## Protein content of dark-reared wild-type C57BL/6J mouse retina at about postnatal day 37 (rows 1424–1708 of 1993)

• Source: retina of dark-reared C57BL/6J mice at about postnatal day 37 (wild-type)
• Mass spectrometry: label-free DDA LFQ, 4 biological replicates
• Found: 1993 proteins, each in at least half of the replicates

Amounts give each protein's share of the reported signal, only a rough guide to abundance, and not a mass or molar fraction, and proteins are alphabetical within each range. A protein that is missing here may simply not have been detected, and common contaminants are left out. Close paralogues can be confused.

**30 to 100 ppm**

| symbol | protein name |
| --- | --- |
| Aamdc | Mth938 domain-containing protein |
| Abhd12 | Lysophosphatidylserine lipase ABHD12 |
| Ablim1 | Actin-binding LIM protein 1 |
| Acadvl | Very long-chain specific acyl-CoA dehydrogenase, mitochondrial |
| Acat2 | Acetyl-CoA acetyltransferase, cytosolic |
| Acbd3 | Golgi resident protein GCP60 |
| Acot11 | Acyl-coenzyme A thioesterase 11 |
| Acy1 | Aminoacylase-1 |
| Adss1 | Adenylosuccinate synthetase isozyme 1 |
| Ahcyl2 | Putative adenosylhomocysteinase 3 |
| Ak3 | GTP:AMP phosphotransferase AK3, mitochondrial |
| Ak4 | Adenylate kinase 4, mitochondrial |
| Alad | Delta-aminolevulinic acid dehydratase |
| Aldh1l1 | Cytosolic 10-formyltetrahydrofolate dehydrogenase |
| Aldh3a1 | Aldehyde dehydrogenase, dimeric NADP-preferring |
| Alkbh5 | RNA demethylase ALKBH5 |
| Ank3 | Ankyrin-3 |
| Anxa2 | Annexin A2 |
| Ap1g1 | AP-1 complex subunit gamma-1 |
| Ap1m1 | AP-1 complex subunit mu-1 |
| Apmap | Adipocyte plasma membrane-associated protein |
| Arfgap2 | ADP-ribosylation factor GTPase-activating protein 2 |
| Asah1 | Acid ceramidase |
| Atg3 | Ubiquitin-like-conjugating enzyme ATG3 |
| Atp2b3 | Calcium-transporting ATPase |
| Atxn10 | Ataxin-10 |
| Atxn2l | Ataxin-2-like protein |
| Bag5 | BAG family molecular chaperone regulator 5 |
| Bag6 | Large proline-rich protein BAG6 |
| Bbs1 | BBSome complex member BBS1 |
| Bbs4 | BBSome complex member BBS4 |
| Bbs5 | BBSome complex member BBS5 |
| Bfsp2 | Phakinin |
| Bphl | Serine hydrolase BPHL |
| Bud31 | Protein BUD31 homolog |
| Bzw2 | eIF5-mimic protein 1 |
| Cab39 | Calcium-binding protein 39 |
| Camk1d | Calcium/calmodulin-dependent protein kinase type 1D |
| Capn2 | Calpain-2 catalytic subunit |
| Cars1 | Cysteine--tRNA ligase, cytoplasmic |
| Cask | Peripheral plasma membrane protein CASK |
| Casz1 | Zinc finger protein castor homolog 1 |
| Ccdc124 | Coiled-coil domain-containing protein 124 |
| Ccdc51 | Mitochondrial potassium channel |
| Cd2bp2 | CD2 antigen cytoplasmic tail-binding protein 2 |
| Cdkn2aip | CDKN2A-interacting protein |
| Cfl2 | Cofilin-2 |
| Chmp5 | Charged multivesicular body protein 5 |
| Ckap5 | Cytoskeleton-associated protein 5 |
| Clasp2 | CLIP-associating protein 2 |
| Cmpk2 | UMP-CMP kinase 2, mitochondrial |
| Col18a1 | Collagen alpha-1(XVIII) chain |
| Comt | Catechol O-methyltransferase |
| Copb1 | Coatomer subunit beta |
| Cope | Coatomer subunit epsilon |
| Cpe | Carboxypeptidase E |
| Cpne3 | Copine-3 |
| Cpox | Oxygen-dependent coproporphyrinogen-III oxidase, mitochondrial |
| Cpsf7 | Cleavage and polyadenylation specificity factor subunit 7 |
| Csde1 | Cold shock domain-containing protein E1 |
| Cst3 | Cystatin-C |
| Ctnna2 | Catenin alpha-2 |
| Ctnnd1 | Catenin delta-1 |
| Cul4a | Cullin-4A |
| Cyp2d22 | Cytochrome P450 |
| Cyrib | CYFIP-related Rac1 interactor B |
| Dcaf7 | DDB1- and CUL4-associated factor 7 |
| Dctn4 | Dynactin subunit 4 |
| Ddi2 | Protein DDI1 homolog 2 |
| Ddx23 | Probable ATP-dependent RNA helicase DDX23 |
| Ddx42 | ATP-dependent RNA helicase DDX42 |
| Dhrs1 | Dehydrogenase/reductase SDR family member 1 |
| Dkk3 | Dickkopf-related protein 3 |
| Dnajb1 | DnaJ homolog subfamily B member 1 |
| Dnajc7 | DnaJ homolog subfamily C member 7 |
| Dpf3 | Zinc finger protein DPF3 |
| Dpm1 | Dolichol-phosphate mannosyltransferase subunit 1 |
| Dpp3 | Dipeptidyl peptidase 3 |
| Dpp6 | A-type potassium channel modulatory protein DPP6 |
| Ehd3 | EH domain-containing protein 3 |
| Eif3f | Eukaryotic translation initiation factor 3 subunit F |
| Eif4g2 | Eukaryotic translation initiation factor 4 gamma 2 |
| Eif4g3 | Eukaryotic translation initiation factor 4 gamma 3 |
| Elavl3 | ELAV-like protein 3 |
| Elavl4 | ELAV-like protein 4 |
| Eloc | Elongin-C |
| Emc2 | ER membrane protein complex subunit 2 |
| Endod1 | Endonuclease domain-containing 1 protein |
| Ephx2 | Bifunctional epoxide hydrolase 2 |
| Epm2aip1 | EPM2A-interacting protein 1 |
| Eps15l1 | Epidermal growth factor receptor substrate 15-like 1 |
| Erp44 | Endoplasmic reticulum resident protein 44 |
| Etfdh | Electron transfer flavoprotein-ubiquinone oxidoreductase, mitochondrial |
| Faf2 | FAS-associated factor 2 |
| Fam114a2 | Protein FAM114A2 |
| Fam120c | Constitutive coactivator of PPAR-gamma-like protein 2 |
| Fam136a | Protein FAM136A |
| Fbn1 | Fibrillin-1 |
| Fbxo22 | F-box only protein 22 |
| Fen1 | Flap endonuclease 1 |
| Fkbp2 | Peptidyl-prolyl cis-trans isomerase FKBP2 |
| Flna | Filamin-A |
| Fn3krp | Ketosamine-3-kinase |
| Frg1 | Protein FRG1 |
| Gad1 | Glutamate decarboxylase 1 |
| Galk2 | N-acetylgalactosamine kinase |
| Gart | Trifunctional purine biosynthetic protein adenosine-3 |
| Gfus | GDP-L-fucose synthase |
| Gga3 | ADP-ribosylation factor-binding protein GGA3 |
| Gk | Glycerol kinase |
| Glmn | Glomulin |
| Gng13 | Guanine nucleotide-binding protein G(I)/G(S)/G(O) subunit gamma-13 |
| Gng3 | Guanine nucleotide-binding protein G(I)/G(S)/G(O) subunit gamma-3 |
| Gng4 | Guanine nucleotide-binding protein G(I)/G(S)/G(O) subunit gamma-4 |
| Gng7 | Guanine nucleotide-binding protein G(I)/G(S)/G(O) subunit gamma-7 |
| Gnpda2 | Glucosamine-6-phosphate deaminase 2 |
| Golga2 | Golgin subfamily A member 2 |
| Gpd1l | Glycerol-3-phosphate dehydrogenase 1-like protein |
| Gpx1 | Glutathione peroxidase 1 |
| Gripap1 | GRIP1-associated protein 1 |
| Gss | Glutathione synthetase |
| Gtf2b | Transcription initiation factor IIB |
| Gucy1b1 | Guanylate cyclase soluble subunit beta-1 |
| H1-5 | Histone H1.5 |
| Hcn1 | Potassium/sodium hyperpolarization-activated cyclic nucleotide-gated channel 1 |
| Hsd17b8 | (3R)-3-hydroxyacyl-CoA dehydrogenase |
| Huwe1 | E3 ubiquitin-protein ligase HUWE1 |
| Iars1 | Isoleucine--tRNA ligase, cytoplasmic |
| Icmt | Protein-S-isoprenylcysteine O-methyltransferase |
| Ide | Insulin-degrading enzyme |
| Idi1 | Isopentenyl-diphosphate Delta-isomerase 1 |
| Iqsec1 | IQ motif and SEC7 domain-containing protein 1 |
| Isoc2a | Isochorismatase domain-containing protein 2A |
| Kbtbd11 | Kelch repeat and BTB domain-containing protein 11 |
| Kif1a | Kinesin-like protein KIF1A |
| Kif5c | Kinesin heavy chain isoform 5C |
| Kng1 | Kininogen-1 |
| Kpna2 | Importin subunit alpha-1 |
| Kpna4 | Importin subunit alpha-3 |
| Kyat1 | Kynurenine--oxoglutarate transaminase 1 |
| Lancl1 | Glutathione S-transferase LANCL1 |
| Lars1 | Leucine--tRNA ligase, cytoplasmic |
| Lman2 | Vesicular integral-membrane protein VIP36 |
| Lpcat1 | Lysophosphatidylcholine acyltransferase 1 |
| Lrrc47 | Leucine-rich repeat-containing protein 47 |
| Lsm8 | U6 snRNA-associated Sm-like protein LSm8 |
| Luc7l | Putative RNA-binding protein Luc7-like 1 |
| Lztfl1 | Leucine zipper transcription factor-like protein 1 |
| Macrod1 | ADP-ribose glycohydrolase MACROD1 |
| Maoa | Amine oxidase [flavin-containing] A |
| Map1s | Microtubule-associated protein 1S |
| Marchf5 | E3 ubiquitin-protein ligase MARCHF5 |
| Mat2b | Methionine adenosyltransferase 2 subunit beta |
| Mef2d | Myocyte-specific enhancer factor 2D |
| Memo1 | Protein MEMO1 |
| Mettl3 | N(6)-adenosine-methyltransferase catalytic subunit METTL3 |
| Mpdu1 | Mannose-P-dolichol utilization defect 1 protein |
| Mpp1 | 55 kDa erythrocyte membrane protein |
| Mpst | 3-mercaptopyruvate sulfurtransferase |
| Mthfd1 | C-1-tetrahydrofolate synthase, cytoplasmic |
| Mtrex | Exosome RNA helicase MTR4 |
| Myh14 | Myosin-14 |
| Nampt | Nicotinamide phosphoribosyltransferase |
| Naxd | ATP-dependent (S)-NAD(P)H-hydrate dehydratase |
| Nbea | Neurobeachin |
| Ncbp2 | Nuclear cap-binding protein subunit 2 |
| Nckap1 | Nck-associated protein 1 |
| Nit2 | Omega-amidase NIT2 |
| Nlgn3 | Neuroligin-3 |
| Nol3 | Nucleolar protein 3 |
| Nop56 | Nucleolar protein 56 |
| Nop58 | Nucleolar protein 58 |
| Nr2e3 | Photoreceptor-specific nuclear receptor |
| Nrxn3 | Neurexin-3 |
| Nucb2 | Nucleobindin-2 |
| Oard1 | ADP-ribose glycohydrolase OARD1 |
| Optn | Optineurin |
| Padi2 | Protein-arginine deiminase type-2 |
| Pank4 | 4'-phosphopantetheine phosphatase |
| Parp1 | Poly [ADP-ribose] polymerase 1 |
| Pcbp4 | Poly(rC)-binding protein 4 |
| Pclo | Protein piccolo |
| Pcna | Proliferating cell nuclear antigen |
| Pdlim5 | ENH isoform 1e |
| Pds5b | Sister chromatid cohesion protein PDS5 homolog B |
| Pfdn4 | Prefoldin subunit 4 |
| Pfkfb2 | 6-phosphofructo-2-kinase/fructose-2,6-bisphosphatase 2 |
| Pgm3 | Phosphoacetylglucosamine mutase |
| Pgp | Glycerol-3-phosphate phosphatase |
| Phf5a | PHD finger-like domain-containing protein 5A |
| Pi4ka | Phosphatidylinositol 4-kinase alpha |
| Pip4k2b | Phosphatidylinositol 5-phosphate 4-kinase type-2 beta |
| Pitpnb | Phosphatidylinositol transfer protein beta isoform |
| Pls3 | Plastin-3 |
| Pnp | Purine nucleoside phosphorylase |
| Polr2a | DNA-directed RNA polymerase II subunit RPB1 |
| Polr2b | DNA-directed RNA polymerase II subunit RPB2 |
| Polr2c | DNA-directed RNA polymerase II subunit RPB3 |
| Polr2e | DNA-directed RNA polymerases I, II, and III subunit RPABC1 |
| Ppil1 | Peptidyl-prolyl cis-trans isomerase-like 1 |
| Ppm1h | Protein phosphatase 1H |
| Prkra | Interferon-inducible double-stranded RNA-dependent protein kinase activator A |
| Prpf6 | Pre-mRNA-processing factor 6 |
| Prxl2b | Prostamide/prostaglandin F synthase |
| Psmd12 | 26S proteasome non-ATPase regulatory subunit 12 |
| Psmd7 | 26S proteasome non-ATPase regulatory subunit 7 |
| Ptges2 | Prostaglandin E synthase 2 |
| Pzp | Pregnancy zone protein |
| Qars1 | Glutamine--tRNA ligase |
| Rab28 | Ras-related protein Rab-28 |
| Rabep1 | Rab GTPase-binding effector protein 1 |
| Rabif | Guanine nucleotide exchange factor MSS4 |
| Rap1gap | Rap1 GTPase-activating protein 1 |
| Rbm3 | RNA-binding protein 3 |
| Rimoc1 | RAB7A-interacting MON1-CCZ1 complex subunit 1 |
| Rnf113a2 | Ring finger protein 113A2 |
| Rnf2 | E3 ubiquitin-protein ligase RING2 |
| Rorb | Nuclear receptor ROR-beta |
| Rpl28 | Large ribosomal subunit protein eL28 |
| Rpl35a | Large ribosomal subunit protein eL33 |
| Rpl6 | Large ribosomal subunit protein eL6 |
| Rps11 | Small ribosomal subunit protein uS17 |
| Rras | Ras-related protein R-Ras |
| Sarm1 | NAD(+) hydrolase SARM1 |
| Sart3 | Spliceosome associated factor 3, U4/U6 recycling protein |
| Sec24c | SEC24 homolog C, COPII coat complex component |
| Septin9 | Septin-9 |
| Sf3b5 | Splicing factor 3B subunit 5 |
| Sh3bgrl | Adapter Sh3bgrl |
| Sh3glb2 | Endophilin-B2 |
| Sirt2 | NAD-dependent protein deacetylase sirtuin-2 |
| Skic8 | Superkiller complex protein 8 |
| Slc4a1 | Band 3 anion transport protein |
| Slc4a7 | Anion exchange protein |
| Smap1 | Stromal membrane-associated protein 1 |
| Smarce1 | SWI/SNF-related matrix-associated actin-dependent regulator of chromatin subfamily E member 1 |
| Smndc1 | Survival of motor neuron-related-splicing factor 30 |
| Sms | Spermine synthase |
| Smug1 | Single-strand selective monofunctional uracil DNA glycosylase |
| Snap47 | Synaptosomal-associated protein 47 |
| Snrpc | U1 small nuclear ribonucleoprotein C |
| Snx6 | Sorting nexin-6 |
| Son | Protein SON |
| Sptb | Spectrin beta chain, erythrocytic |
| Srp54 | Signal recognition particle subunit SRP54 |
| Srp72 | Signal recognition particle subunit SRP72 |
| Ssr1 | Translocon-associated protein subunit alpha |
| Ssrp1 | FACT complex subunit SSRP1 |
| Strn4 | Striatin-4 |
| Stub1 | E3 ubiquitin-protein ligase CHIP |
| Tamm41 | Phosphatidate cytidylyltransferase, mitochondrial |
| Tbc1d24 | TBC1 domain family member 24 |
| Tbl1x | F-box-like/WD repeat-containing protein TBL1X |
| Tdrd7 | Tudor domain-containing protein 7 |
| Tfrc | Transferrin receptor protein 1 |
| Thoc6 | THO complex subunit 6 homolog |
| Thumpd1 | THUMP domain-containing protein 1 |
| Tial1 | Nucleolysin TIAR |
| Tjp1 | Tight junction protein 1 |
| Tm9sf3 | Transmembrane 9 superfamily member 3 |
| Tmem33 | Transmembrane protein 33 |
| Tmod2 | Tropomodulin-2 |
| Tom1l2 | TOM1-like protein 2 |
| Tpp2 | Tripeptidyl-peptidase 2 |
| Trappc3 | Trafficking protein particle complex subunit 3 |
| Ttc8 | Tetratricopeptide repeat protein 8 |
| Ttll12 | Tubulin--tyrosine ligase-like protein 12 |
| Txndc17 | Thioredoxin domain-containing protein 17 |
| Txndc5 | Thioredoxin domain-containing protein 5 |
| Ubqln2 | Ubiquilin-2 |
| Ubtf | Nucleolar transcription factor 1 |
| Uggt1 | UDP-glucose:glycoprotein glucosyltransferase 1 |
| Uqcc2 | Ubiquinol-cytochrome c reductase complex assembly factor 2 |
| Usp10 | Ubiquitin carboxyl-terminal hydrolase 10 |
| Usp9x | Ubiquitin carboxyl-terminal hydrolase 9X |
| Vbp1 | Prefoldin subunit 3 |
| Vcl | Vinculin |
| Vma22 | Vacuolar ATPase assembly protein VMA22 |
| Vps28 | Vacuolar protein sorting-associated protein 28 homolog |
| Wdr37 | WD repeat-containing protein 37 |
| Wdr82 | WD repeat-containing protein 82 |
| Wfs1 | Wolframin |
| Xpnpep1 | Xaa-Pro aminopeptidase 1 |
| Xpo7 | Exportin-7 |
| Xrn2 | 5'-3' exoribonuclease 2 |